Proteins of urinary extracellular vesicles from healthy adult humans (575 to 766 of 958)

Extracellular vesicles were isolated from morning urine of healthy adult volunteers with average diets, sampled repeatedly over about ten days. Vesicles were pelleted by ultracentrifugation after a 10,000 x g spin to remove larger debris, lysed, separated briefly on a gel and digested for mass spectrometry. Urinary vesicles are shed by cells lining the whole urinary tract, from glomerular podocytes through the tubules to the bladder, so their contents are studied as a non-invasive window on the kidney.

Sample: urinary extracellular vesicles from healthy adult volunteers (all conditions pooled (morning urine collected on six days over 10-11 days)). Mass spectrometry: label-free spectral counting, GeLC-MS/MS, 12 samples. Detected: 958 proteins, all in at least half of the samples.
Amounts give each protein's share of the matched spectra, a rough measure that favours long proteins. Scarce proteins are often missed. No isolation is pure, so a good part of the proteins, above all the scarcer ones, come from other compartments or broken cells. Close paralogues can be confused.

{"gene": "DUOX2", "accession": "Q9NRD8", "protein": "Dual oxidase 2", "abundance (%)": 0.034, "found_in": "6/12"}
{"gene": "SLC13A2", "accession": "Q13183", "protein": "Solute carrier family 13 member 2", "abundance (%)": 0.034, "found_in": "11/12"}
{"gene": "Q5U025", "accession": "Q5U025", "protein": "ADP-ribosylation factor 6", "abundance (%)": 0.034, "found_in": "11/12"}
{"gene": "TGFBR3", "accession": "Q03167", "protein": "Transforming growth factor beta receptor type 3", "abundance (%)": 0.033, "found_in": "9/12"}
{"gene": "GLRX", "accession": "P35754", "protein": "Glutaredoxin-1", "abundance (%)": 0.033, "found_in": "10/12"}
{"gene": "BDH2", "accession": "Q9BUT1", "protein": "Dehydrogenase/reductase SDR family member 6", "abundance (%)": 0.033, "found_in": "11/12"}
{"gene": "GGCT", "accession": "O75223", "protein": "Gamma-glutamylcyclotransferase", "abundance (%)": 0.033, "found_in": "9/12"}
{"gene": "RAB23", "accession": "Q9ULC3", "protein": "Ras-related protein Rab-23", "abundance (%)": 0.033, "found_in": "12/12"}
{"gene": "SH3BP4", "accession": "Q9P0V3", "protein": "SH3 domain-binding protein 4", "abundance (%)": 0.033, "found_in": "9/12"}
{"gene": "KIF5C", "accession": "O60282", "protein": "Kinesin heavy chain isoform 5C", "abundance (%)": 0.033, "found_in": "12/12"}
{"gene": "PACSIN3", "accession": "Q9UKS6", "protein": "Protein kinase C and casein kinase substrate in neurons protein 3", "abundance (%)": 0.033, "found_in": "12/12"}
{"gene": "KRT8", "accession": "P05787", "protein": "Keratin, type II cytoskeletal 8", "abundance (%)": 0.033, "found_in": "12/12"}
{"gene": "RAB27A", "accession": "P51159", "protein": "Ras-related protein Rab-27A", "abundance (%)": 0.033, "found_in": "10/12"}
{"gene": "KIRREL1", "accession": "Q96J84", "protein": "Kin of IRRE-like protein 1", "abundance (%)": 0.033, "found_in": "10/12"}
{"gene": "INPP5A", "accession": "Q14642", "protein": "Inositol polyphosphate-5-phosphatase A", "abundance (%)": 0.032, "found_in": "11/12"}
{"gene": "OSBP", "accession": "P22059", "protein": "Oxysterol-binding protein 1", "abundance (%)": 0.032, "found_in": "9/12"}
{"gene": "UPK3A", "accession": "O75631", "protein": "Uroplakin-3a", "abundance (%)": 0.032, "found_in": "11/12"}
{"gene": "BASP1", "accession": "P80723", "protein": "Brain acid soluble protein 1", "abundance (%)": 0.032, "found_in": "10/12"}
{"gene": "SLC6A19", "accession": "Q695T7", "protein": "Sodium-dependent neutral amino acid transporter B(0)AT1", "abundance (%)": 0.032, "found_in": "11/12"}
{"gene": "SLC44A1", "accession": "Q8WWI5", "protein": "Choline transporter-like protein 1", "abundance (%)": 0.032, "found_in": "11/12"}
{"gene": "TRPV5", "accession": "Q9NQA5", "protein": "Transient receptor potential cation channel subfamily V member 5", "abundance (%)": 0.032, "found_in": "12/12"}
{"gene": "CDHR2", "accession": "Q9BYE9", "protein": "Cadherin-related family member 2", "abundance (%)": 0.032, "found_in": "10/12"}
{"gene": "KRT9", "accession": "P35527", "protein": "Keratin, type I cytoskeletal 9", "abundance (%)": 0.032, "found_in": "11/12"}
{"gene": "SNAP23", "accession": "O00161", "protein": "Synaptosomal-associated protein 23", "abundance (%)": 0.032, "found_in": "10/12"}
{"gene": "RAB20", "accession": "Q9NX57", "protein": "Ras-related protein Rab-20", "abundance (%)": 0.032, "found_in": "12/12"}
{"gene": "ACP2", "accession": "P11117", "protein": "Lysosomal acid phosphatase", "abundance (%)": 0.032, "found_in": "9/12"}
{"gene": "HINT3", "accession": "Q9NQE9", "protein": "Adenosine 5'-monophosphoramidase HINT3", "abundance (%)": 0.031, "found_in": "12/12"}
{"gene": "GRB2", "accession": "P62993", "protein": "Growth factor receptor-bound protein 2", "abundance (%)": 0.031, "found_in": "11/12"}
{"gene": "SARG", "accession": "Q9BW04", "protein": "Specifically androgen-regulated gene protein", "abundance (%)": 0.031, "found_in": "11/12"}
{"gene": "B2R6Q2", "accession": "B2R6Q2", "protein": "Alkaline phosphatase", "abundance (%)": 0.031, "found_in": "9/12"}
{"gene": "AHCYL1", "accession": "O43865", "protein": "S-adenosylhomocysteine hydrolase-like protein 1", "abundance (%)": 0.031, "found_in": "10/12"}
{"gene": "DOP1B", "accession": "Q9Y3R5", "protein": "Protein DOP1B", "abundance (%)": 0.031, "found_in": "11/12"}
{"gene": "NPR1", "accession": "P16066", "protein": "Atrial natriuretic peptide receptor 1", "abundance (%)": 0.031, "found_in": "12/12"}
{"gene": "MFGE8", "accession": "Q08431", "protein": "Lactadherin", "abundance (%)": 0.03, "found_in": "11/12"}
{"gene": "CCT6A", "accession": "P40227", "protein": "T-complex protein 1 subunit zeta", "abundance (%)": 0.03, "found_in": "10/12"}
{"gene": "SLC5A12", "accession": "Q1EHB4", "protein": "Sodium-coupled monocarboxylate transporter 2", "abundance (%)": 0.03, "found_in": "12/12"}
{"gene": "PSME1", "accession": "Q06323", "protein": "Proteasome activator complex subunit 1", "abundance (%)": 0.03, "found_in": "10/12"}
{"gene": "CIB1", "accession": "Q99828", "protein": "Calcium and integrin-binding protein 1", "abundance (%)": 0.03, "found_in": "8/12"}
{"gene": "KRT13", "accession": "P13646", "protein": "Keratin, type I cytoskeletal 13", "abundance (%)": 0.03, "found_in": "9/12"}
{"gene": "HAGH", "accession": "Q16775", "protein": "Hydroxyacylglutathione hydrolase, mitochondrial", "abundance (%)": 0.03, "found_in": "11/12"}
{"gene": "S100A11", "accession": "P31949", "protein": "Protein S100-A11", "abundance (%)": 0.03, "found_in": "11/12"}
{"gene": "PDE8A", "accession": "O60658", "protein": "High affinity cAMP-specific and IBMX-insensitive 3',5'-cyclic phosphodiesterase 8A", "abundance (%)": 0.03, "found_in": "9/12"}
{"gene": "SCARB2", "accession": "Q14108", "protein": "Lysosome membrane protein 2", "abundance (%)": 0.03, "found_in": "12/12"}
{"gene": "KIF5A", "accession": "Q12840", "protein": "Kinesin heavy chain isoform 5A", "abundance (%)": 0.03, "found_in": "12/12"}
{"gene": "PTPA", "accession": "Q15257", "protein": "Serine/threonine-protein phosphatase 2A activator", "abundance (%)": 0.029, "found_in": "12/12"}
{"gene": "STAMBP", "accession": "O95630", "protein": "STAM-binding protein", "abundance (%)": 0.029, "found_in": "10/12"}
{"gene": "GAPVD1", "accession": "Q14C86", "protein": "GTPase-activating protein and VPS9 domain-containing protein 1", "abundance (%)": 0.029, "found_in": "11/12"}
{"gene": "NSF", "accession": "P46459", "protein": "Vesicle-fusing ATPase", "abundance (%)": 0.029, "found_in": "10/12"}
{"gene": "VPS26A", "accession": "O75436", "protein": "Vacuolar protein sorting-associated protein 26A", "abundance (%)": 0.029, "found_in": "11/12"}
{"gene": "RRAS2", "accession": "P62070", "protein": "Ras-related protein R-Ras2", "abundance (%)": 0.029, "found_in": "11/12"}
{"gene": "PKD2", "accession": "Q13563", "protein": "Polycystin-2", "abundance (%)": 0.029, "found_in": "11/12"}
{"gene": "BCR", "accession": "P11274", "protein": "Breakpoint cluster region protein", "abundance (%)": 0.029, "found_in": "9/12"}
{"gene": "P2RX4", "accession": "Q99571", "protein": "P2X purinoceptor 4", "abundance (%)": 0.029, "found_in": "10/12"}
{"gene": "MYO1B", "accession": "O43795", "protein": "Unconventional myosin-Ib", "abundance (%)": 0.028, "found_in": "10/12"}
{"gene": "APPL1", "accession": "Q9UKG1", "protein": "DCC-interacting protein 13-alpha", "abundance (%)": 0.028, "found_in": "11/12"}
{"gene": "CLDN5", "accession": "D3DX19", "protein": "Claudin 5 (Transmembrane protein deleted in velocardiofacial syndrome), isoform CRA_a", "abundance (%)": 0.028, "found_in": "10/12"}
{"gene": "SLC5A6", "accession": "Q9Y289", "protein": "Sodium-dependent multivitamin transporter", "abundance (%)": 0.028, "found_in": "10/12"}
{"gene": "NFASC", "accession": "O94856", "protein": "Neurofascin", "abundance (%)": 0.028, "found_in": "10/12"}
{"gene": "UBTD1", "accession": "Q9HAC8", "protein": "Ubiquitin domain-containing protein 1", "abundance (%)": 0.028, "found_in": "12/12"}
{"gene": "MYH14", "accession": "Q7Z406", "protein": "Myosin-14", "abundance (%)": 0.028, "found_in": "10/12"}
{"gene": "PTH1R", "accession": "Q0VGD7", "protein": "Parathyroid hormone 1 receptor", "abundance (%)": 0.028, "found_in": "11/12"}
{"gene": "LANCL1", "accession": "O43813", "protein": "Glutathione S-transferase LANCL1", "abundance (%)": 0.028, "found_in": "11/12"}
{"gene": "PDXK", "accession": "O00764", "protein": "Pyridoxal kinase", "abundance (%)": 0.028, "found_in": "10/12"}
{"gene": "APOA1BP", "accession": "Q6PGN4", "protein": "APOA1BP protein", "abundance (%)": 0.028, "found_in": "11/12"}
{"gene": "GPD1L", "accession": "Q8N335", "protein": "Glycerol-3-phosphate dehydrogenase 1-like protein", "abundance (%)": 0.027, "found_in": "10/12"}
{"gene": "SVEP1", "accession": "Q4LDE5", "protein": "Sushi, von Willebrand factor type A, EGF and pentraxin domain-containing protein 1", "abundance (%)": 0.027, "found_in": "12/12"}
{"gene": "FUCA1", "accession": "P04066", "protein": "Tissue alpha-L-fucosidase", "abundance (%)": 0.027, "found_in": "10/12"}
{"gene": "G8JLF2", "accession": "G8JLF2", "protein": "Coiled-coil and C2 domain-containing protein 1B", "abundance (%)": 0.027, "found_in": "10/12"}
{"gene": "CARMIL1", "accession": "Q5VZK9", "protein": "F-actin-uncapping protein LRRC16A", "abundance (%)": 0.027, "found_in": "11/12"}
{"gene": "KRT14", "accession": "P02533", "protein": "Keratin, type I cytoskeletal 14", "abundance (%)": 0.027, "found_in": "10/12"}
{"gene": "KRT16", "accession": "P08779", "protein": "Keratin, type I cytoskeletal 16", "abundance (%)": 0.027, "found_in": "9/12"}
{"gene": "RAB11FIP1", "accession": "Q6WKZ4", "protein": "Rab11 family-interacting protein 1", "abundance (%)": 0.027, "found_in": "12/12"}
{"gene": "VAV3", "accession": "Q9UKW4", "protein": "Guanine nucleotide exchange factor VAV3", "abundance (%)": 0.027, "found_in": "11/12"}
{"gene": "KRT75", "accession": "O95678", "protein": "Keratin, type II cytoskeletal 75", "abundance (%)": 0.027, "found_in": "11/12"}
{"gene": "DBNL", "accession": "Q9UJU6", "protein": "Drebrin-like protein", "abundance (%)": 0.027, "found_in": "11/12"}
{"gene": "GOLPH3", "accession": "Q9H4A6", "protein": "Golgi phosphoprotein 3", "abundance (%)": 0.027, "found_in": "10/12"}
{"gene": "MVK", "accession": "Q03426", "protein": "Mevalonate kinase", "abundance (%)": 0.027, "found_in": "11/12"}
{"gene": "SLC9C1", "accession": "Q4G0N8", "protein": "Solute carrier family 9 member C1", "abundance (%)": 0.027, "found_in": "11/12"}
{"gene": "A8MY20", "accession": "A8MY20", "protein": "ADAM metallopeptidase domain 10, isoform CRA_a", "abundance (%)": 0.027, "found_in": "12/12"}
{"gene": "YES1", "accession": "P07947", "protein": "Tyrosine-protein kinase Yes", "abundance (%)": 0.027, "found_in": "10/12"}
{"gene": "F8VS75", "accession": "F8VS75", "protein": "Choline transporter-like protein 4", "abundance (%)": 0.027, "found_in": "12/12"}
{"gene": "GK2", "accession": "Q14410", "protein": "Glycerol kinase 2", "abundance (%)": 0.027, "found_in": "11/12"}
{"gene": "TOM1", "accession": "O60784", "protein": "Target of Myb1 membrane trafficking protein", "abundance (%)": 0.027, "found_in": "10/12"}
{"gene": "FTL", "accession": "P02792", "protein": "Ferritin light chain", "abundance (%)": 0.026, "found_in": "11/12"}
{"gene": "MINDY1", "accession": "Q8N5J2", "protein": "Ubiquitin carboxyl-terminal hydrolase MINDY-1", "abundance (%)": 0.026, "found_in": "10/12"}
{"gene": "ATP6V0D2", "accession": "Q8N8Y2", "protein": "V-type proton ATPase subunit d 2", "abundance (%)": 0.026, "found_in": "10/12"}
{"gene": "Q16716", "accession": "Q16716", "protein": "Pyruvate kinase", "abundance (%)": 0.026, "found_in": "12/12"}
{"gene": "GNB4", "accession": "Q9HAV0", "protein": "Guanine nucleotide-binding protein subunit beta-4", "abundance (%)": 0.026, "found_in": "8/12"}
{"gene": "CAPN5", "accession": "O15484", "protein": "Calpain-5", "abundance (%)": 0.026, "found_in": "11/12"}
{"gene": "ARPC5", "accession": "O15511", "protein": "Actin-related protein 2/3 complex subunit 5", "abundance (%)": 0.026, "found_in": "10/12"}
{"gene": "RAB4A", "accession": "P20338", "protein": "Ras-related protein Rab-4A", "abundance (%)": 0.026, "found_in": "9/12"}
{"gene": "RAP2C", "accession": "Q9Y3L5", "protein": "Ras-related protein Rap-2c", "abundance (%)": 0.026, "found_in": "10/12"}
{"gene": "RAB11FIP2", "accession": "Q7L804", "protein": "Rab11 family-interacting protein 2", "abundance (%)": 0.026, "found_in": "12/12"}
{"gene": "DDAH1", "accession": "O94760", "protein": "N(G),N(G)-dimethylarginine dimethylaminohydrolase 1", "abundance (%)": 0.026, "found_in": "11/12"}
{"gene": "PI4KA", "accession": "P42356", "protein": "Phosphatidylinositol 4-kinase alpha", "abundance (%)": 0.026, "found_in": "10/12"}
{"gene": "LMTK2", "accession": "Q8IWU2", "protein": "Serine/threonine-protein kinase LMTK2", "abundance (%)": 0.026, "found_in": "10/12"}
{"gene": "ARHGEF17", "accession": "Q96PE2", "protein": "Rho guanine nucleotide exchange factor 17", "abundance (%)": 0.025, "found_in": "10/12"}
{"gene": "DYNC1H1", "accession": "Q14204", "protein": "Cytoplasmic dynein 1 heavy chain 1", "abundance (%)": 0.025, "found_in": "10/12"}
{"gene": "E5RJA0", "accession": "E5RJA0", "protein": "Acyl-protein thioesterase 1", "abundance (%)": 0.025, "found_in": "11/12"}
{"gene": "SLC22A12", "accession": "Q96S37", "protein": "Solute carrier family 22 member 12", "abundance (%)": 0.025, "found_in": "8/12"}
{"gene": "FAM151A", "accession": "Q8WW52", "protein": "Protein FAM151A", "abundance (%)": 0.025, "found_in": "9/12"}
{"gene": "STK10", "accession": "O94804", "protein": "Serine/threonine-protein kinase 10", "abundance (%)": 0.025, "found_in": "10/12"}
{"gene": "SYT7", "accession": "O43581", "protein": "Synaptotagmin-7", "abundance (%)": 0.025, "found_in": "10/12"}
{"gene": "ITGB3", "accession": "P05106", "protein": "Integrin beta-3", "abundance (%)": 0.025, "found_in": "11/12"}
{"gene": "Q5JUA8", "accession": "Q5JUA8", "protein": "Vacuolar protein sorting 16 homolog (S. cerevisiae)", "abundance (%)": 0.025, "found_in": "11/12"}
{"gene": "CPNE4", "accession": "Q96A23", "protein": "Copine-4", "abundance (%)": 0.025, "found_in": "11/12"}
{"gene": "CLIC4", "accession": "Q9Y696", "protein": "Chloride intracellular channel protein 4", "abundance (%)": 0.025, "found_in": "11/12"}
{"gene": "PKHD1", "accession": "P08F94", "protein": "Fibrocystin", "abundance (%)": 0.025, "found_in": "8/12"}
{"gene": "NF2", "accession": "P35240", "protein": "Merlin", "abundance (%)": 0.025, "found_in": "11/12"}
{"gene": "STAT1", "accession": "P42224", "protein": "Signal transducer and activator of transcription 1-alpha/beta", "abundance (%)": 0.024, "found_in": "11/12"}
{"gene": "PLD3", "accession": "Q8IV08", "protein": "5'-3' exonuclease PLD3", "abundance (%)": 0.024, "found_in": "10/12"}
{"gene": "PBLD", "accession": "P30039", "protein": "Phenazine biosynthesis-like domain-containing protein", "abundance (%)": 0.024, "found_in": "10/12"}
{"gene": "FABP5", "accession": "Q01469", "protein": "Fatty acid-binding protein 5", "abundance (%)": 0.024, "found_in": "11/12"}
{"gene": "RHOF", "accession": "Q9HBH0", "protein": "Rho-related GTP-binding protein RhoF", "abundance (%)": 0.024, "found_in": "10/12"}
{"gene": "GLTP", "accession": "Q9NZD2", "protein": "Glycolipid transfer protein", "abundance (%)": 0.024, "found_in": "12/12"}
{"gene": "UBE2V1", "accession": "Q13404", "protein": "Ubiquitin-conjugating enzyme E2 variant 1", "abundance (%)": 0.024, "found_in": "12/12"}
{"gene": "LCK", "accession": "P06239", "protein": "Tyrosine-protein kinase Lck", "abundance (%)": 0.024, "found_in": "12/12"}
{"gene": "ARL8B", "accession": "Q9NVJ2", "protein": "ADP-ribosylation factor-like protein 8B", "abundance (%)": 0.024, "found_in": "10/12"}
{"gene": "VDAC1", "accession": "P21796", "protein": "Non-selective voltage-gated ion channel VDAC1", "abundance (%)": 0.024, "found_in": "8/12"}
{"gene": "MRC2", "accession": "Q9UBG0", "protein": "C-type mannose receptor 2", "abundance (%)": 0.024, "found_in": "10/12"}
{"gene": "GRHPR", "accession": "Q9UBQ7", "protein": "Glyoxylate reductase/hydroxypyruvate reductase", "abundance (%)": 0.024, "found_in": "11/12"}
{"gene": "ENTPD3", "accession": "O75355", "protein": "Ectonucleoside triphosphate diphosphohydrolase 3", "abundance (%)": 0.024, "found_in": "11/12"}
{"gene": "DCTN2", "accession": "Q13561", "protein": "Dynactin subunit 2", "abundance (%)": 0.024, "found_in": "11/12"}
{"gene": "NAA16", "accession": "Q6N069", "protein": "N-alpha-acetyltransferase 16, NatA auxiliary subunit", "abundance (%)": 0.024, "found_in": "10/12"}
{"gene": "LAMP2", "accession": "P13473", "protein": "Lysosome-associated membrane glycoprotein 2", "abundance (%)": 0.024, "found_in": "9/12"}
{"gene": "RAP2A", "accession": "P10114", "protein": "Ras-related protein Rap-2a", "abundance (%)": 0.024, "found_in": "9/12"}
{"gene": "PSMD11", "accession": "O00231", "protein": "26S proteasome non-ATPase regulatory subunit 11", "abundance (%)": 0.023, "found_in": "9/12"}
{"gene": "CCDC88A", "accession": "Q3V6T2", "protein": "Girdin", "abundance (%)": 0.023, "found_in": "11/12"}
{"gene": "MAN2C1", "accession": "Q9NTJ4", "protein": "Alpha-mannosidase 2C1", "abundance (%)": 0.023, "found_in": "9/12"}
{"gene": "COMT", "accession": "P21964", "protein": "Catechol O-methyltransferase", "abundance (%)": 0.023, "found_in": "8/12"}
{"gene": "SERPINF1", "accession": "P36955", "protein": "Pigment epithelium-derived factor", "abundance (%)": 0.023, "found_in": "8/12"}
{"gene": "DUSP3", "accession": "P51452", "protein": "Dual specificity protein phosphatase 3", "abundance (%)": 0.023, "found_in": "9/12"}
{"gene": "COL6A1", "accession": "P12109", "protein": "Collagen alpha-1(VI) chain", "abundance (%)": 0.023, "found_in": "9/12"}
{"gene": "SPRR3", "accession": "Q9UBC9", "protein": "Small proline-rich protein 3", "abundance (%)": 0.023, "found_in": "6/12"}
{"gene": "ARHGEF10L", "accession": "Q9HCE6", "protein": "Rho guanine nucleotide exchange factor 10-like protein", "abundance (%)": 0.023, "found_in": "9/12"}
{"gene": "GPX4", "accession": "P36969", "protein": "Phospholipid hydroperoxide glutathione peroxidase GPX4", "abundance (%)": 0.023, "found_in": "11/12"}
{"gene": "RBP5", "accession": "P82980", "protein": "Retinol-binding protein 5", "abundance (%)": 0.022, "found_in": "10/12"}
{"gene": "CMBL", "accession": "Q96DG6", "protein": "Carboxymethylenebutenolidase homolog", "abundance (%)": 0.022, "found_in": "10/12"}
{"gene": "GALK1", "accession": "P51570", "protein": "Galactokinase", "abundance (%)": 0.022, "found_in": "12/12"}
{"gene": "SLC22A2", "accession": "O15244", "protein": "Solute carrier family 22 member 2", "abundance (%)": 0.022, "found_in": "9/12"}
{"gene": "TRIM47", "accession": "Q96LD4", "protein": "E3 ubiquitin-protein ligase TRIM47", "abundance (%)": 0.022, "found_in": "11/12"}
{"gene": "NIBAN2", "accession": "Q96TA1", "protein": "Protein Niban 2", "abundance (%)": 0.022, "found_in": "8/12"}
{"gene": "AP1S1", "accession": "P61966", "protein": "AP-1 complex subunit sigma-1A", "abundance (%)": 0.022, "found_in": "9/12"}
{"gene": "CCDC141", "accession": "Q6ZP82", "protein": "Coiled-coil domain-containing protein 141", "abundance (%)": 0.022, "found_in": "10/12"}
{"gene": "CCNYL1", "accession": "Q8N7R7", "protein": "Cyclin-Y-like protein 1", "abundance (%)": 0.022, "found_in": "10/12"}
{"gene": "GK", "accession": "P32189", "protein": "Glycerol kinase", "abundance (%)": 0.022, "found_in": "12/12"}
{"gene": "STAT3", "accession": "P40763", "protein": "Signal transducer and activator of transcription 3", "abundance (%)": 0.022, "found_in": "9/12"}
{"gene": "PSMB6", "accession": "P28072", "protein": "Proteasome subunit beta type-6", "abundance (%)": 0.022, "found_in": "10/12"}
{"gene": "SHANK2", "accession": "Q9UPX8", "protein": "SH3 and multiple ankyrin repeat domains protein 2", "abundance (%)": 0.022, "found_in": "9/12"}
{"gene": "TOGARAM1", "accession": "Q9Y4F4", "protein": "TOG array regulator of axonemal microtubules protein 1", "abundance (%)": 0.021, "found_in": "10/12"}
{"gene": "PPT1", "accession": "P50897", "protein": "Palmitoyl-protein thioesterase 1", "abundance (%)": 0.021, "found_in": "11/12"}
{"gene": "GAA", "accession": "P10253", "protein": "Lysosomal alpha-glucosidase", "abundance (%)": 0.021, "found_in": "8/12"}
{"gene": "UBE2N", "accession": "P61088", "protein": "Ubiquitin-conjugating enzyme E2 N", "abundance (%)": 0.021, "found_in": "11/12"}
{"gene": "ATP6V1C1", "accession": "P21283", "protein": "V-type proton ATPase subunit C 1", "abundance (%)": 0.021, "found_in": "11/12"}
{"gene": "ASS1", "accession": "P00966", "protein": "Argininosuccinate synthase", "abundance (%)": 0.021, "found_in": "8/12"}
{"gene": "ANO6", "accession": "Q4KMQ2", "protein": "Anoctamin-6", "abundance (%)": 0.021, "found_in": "10/12"}
{"gene": "NUTF2", "accession": "P61970", "protein": "Nuclear transport factor 2", "abundance (%)": 0.021, "found_in": "10/12"}
{"gene": "DIAPH1", "accession": "O60610", "protein": "Protein diaphanous homolog 1", "abundance (%)": 0.021, "found_in": "10/12"}
{"gene": "SERPINB1", "accession": "P30740", "protein": "Leukocyte elastase inhibitor", "abundance (%)": 0.021, "found_in": "9/12"}
{"gene": "HSP90B1", "accession": "P14625", "protein": "Endoplasmin", "abundance (%)": 0.021, "found_in": "9/12"}
{"gene": "PRKAR1A", "accession": "P10644", "protein": "cAMP-dependent protein kinase type I-alpha regulatory subunit", "abundance (%)": 0.021, "found_in": "10/12"}
{"gene": "FAM50A", "accession": "Q14320", "protein": "Protein FAM50A", "abundance (%)": 0.021, "found_in": "10/12"}
{"gene": "RNASE6", "accession": "Q93091", "protein": "Ribonuclease K6", "abundance (%)": 0.021, "found_in": "9/12"}
{"gene": "SNF8", "accession": "Q96H20", "protein": "Vacuolar-sorting protein SNF8", "abundance (%)": 0.021, "found_in": "9/12"}
{"gene": "SERPINA3", "accession": "P01011", "protein": "Alpha-1-antichymotrypsin", "abundance (%)": 0.021, "found_in": "7/12"}
{"gene": "GFPT1", "accession": "Q06210", "protein": "Glutamine--fructose-6-phosphate aminotransferase [isomerizing] 1", "abundance (%)": 0.02, "found_in": "8/12"}
{"gene": "VMO1", "accession": "Q7Z5L0", "protein": "Vitelline membrane outer layer protein 1 homolog", "abundance (%)": 0.02, "found_in": "8/12"}
{"gene": "RAB10", "accession": "P61026", "protein": "Ras-related protein Rab-10", "abundance (%)": 0.02, "found_in": "10/12"}
{"gene": "TKT", "accession": "P29401", "protein": "Transketolase", "abundance (%)": 0.02, "found_in": "10/12"}
{"gene": "SORT1", "accession": "Q99523", "protein": "Sortilin", "abundance (%)": 0.02, "found_in": "11/12"}
{"gene": "TYRO3", "accession": "Q06418", "protein": "Tyrosine-protein kinase receptor TYRO3", "abundance (%)": 0.02, "found_in": "8/12"}
{"gene": "SLC26A4", "accession": "O43511", "protein": "Pendrin", "abundance (%)": 0.02, "found_in": "6/12"}
{"gene": "SNX2", "accession": "O60749", "protein": "Sorting nexin-2", "abundance (%)": 0.02, "found_in": "10/12"}
{"gene": "PRKCZ", "accession": "Q05513", "protein": "Protein kinase C zeta type", "abundance (%)": 0.02, "found_in": "10/12"}
{"gene": "C3", "accession": "P01024", "protein": "Complement C3", "abundance (%)": 0.02, "found_in": "8/12"}
{"gene": "RAB11FIP5", "accession": "Q9BXF6", "protein": "Rab11 family-interacting protein 5", "abundance (%)": 0.019, "found_in": "10/12"}
{"gene": "GOLGA6L2", "accession": "Q8N9W4", "protein": "Golgin subfamily A member 6-like protein 2", "abundance (%)": 0.019, "found_in": "10/12"}
{"gene": "SH3BGRL", "accession": "O75368", "protein": "Adapter SH3BGRL", "abundance (%)": 0.019, "found_in": "9/12"}
{"gene": "TTN", "accession": "Q8WZ42", "protein": "Titin", "abundance (%)": 0.019, "found_in": "10/12"}
{"gene": "NPHP3", "accession": "Q7Z494", "protein": "Nephrocystin-3", "abundance (%)": 0.019, "found_in": "6/12"}
{"gene": "KRIT1", "accession": "O00522", "protein": "Krev interaction trapped protein 1", "abundance (%)": 0.019, "found_in": "10/12"}
{"gene": "LTF", "accession": "P02788", "protein": "Lactotransferrin", "abundance (%)": 0.019, "found_in": "8/12"}
{"gene": "Q2TUW9", "accession": "Q2TUW9", "protein": "Lactoferrin", "abundance (%)": 0.019, "found_in": "8/12"}
{"gene": "SLC1A5", "accession": "Q15758", "protein": "Neutral amino acid transporter B(0)", "abundance (%)": 0.019, "found_in": "9/12"}
{"gene": "HGS", "accession": "O14964", "protein": "Hepatocyte growth factor-regulated tyrosine kinase substrate", "abundance (%)": 0.019, "found_in": "9/12"}
{"gene": "SARS1", "accession": "P49591", "protein": "Serine--tRNA ligase, cytoplasmic", "abundance (%)": 0.019, "found_in": "10/12"}
{"gene": "LGALS3", "accession": "P17931", "protein": "Galectin-3", "abundance (%)": 0.019, "found_in": "9/12"}
{"gene": "CRABP2", "accession": "P29373", "protein": "Cellular retinoic acid-binding protein 2", "abundance (%)": 0.019, "found_in": "10/12"}
{"gene": "DUOXA2", "accession": "Q1HG44", "protein": "Dual oxidase maturation factor 2", "abundance (%)": 0.019, "found_in": "6/12"}
{"gene": "KL", "accession": "Q9UEF7", "protein": "Klotho", "abundance (%)": 0.019, "found_in": "9/12"}
{"gene": "S100A8", "accession": "P05109", "protein": "Protein S100-A8", "abundance (%)": 0.018, "found_in": "7/12"}
{"gene": "NBEAL1", "accession": "Q6ZS30", "protein": "Neurobeachin-like protein 1", "abundance (%)": 0.018, "found_in": "10/12"}